== Chlorocebus sabaeus Cell migration inducing hyaluronidase 2 (CEMIP2) ==

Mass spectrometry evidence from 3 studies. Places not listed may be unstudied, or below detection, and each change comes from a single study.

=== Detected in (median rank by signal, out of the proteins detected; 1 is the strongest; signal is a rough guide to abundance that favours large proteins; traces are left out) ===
COS-7 cells: no. 2500 of 7900 (1 study)
Vero E6 cells (Chlorocebus sabaeus with Severe acute respiratory syndrome coronavirus 2): no. 2600 of 5200 (2 studies, 2100 to 3100)
Vero E6 cells: no. 3400 of 6100 (1 study)